== Os02g0655300 3-isopropylmalate dehydratase, small subunit-like, Oryza sativa ==

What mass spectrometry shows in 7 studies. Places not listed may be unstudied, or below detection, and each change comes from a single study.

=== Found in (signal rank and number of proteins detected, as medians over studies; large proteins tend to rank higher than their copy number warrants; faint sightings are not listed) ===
- seed  #540 of 6000 (1 study)
- leaf  #1400 of 7700 (4 studies, 1000 to 3400)
- seedling  #1200 of 4200 (1 study)
- shoot  #1900 of 4300 (1 study)
- shoot (Oryza sativa with Rhizoctonia solani)  #2000 of 4300 (1 study)

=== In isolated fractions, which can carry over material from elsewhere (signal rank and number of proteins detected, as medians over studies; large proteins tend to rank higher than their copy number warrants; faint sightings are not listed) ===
- mature grain, starch granules  #240 of 1200 (1 study)

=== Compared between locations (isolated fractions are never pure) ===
- seed vs leaf [Oryza sativa]: 2.5× higher (n=3)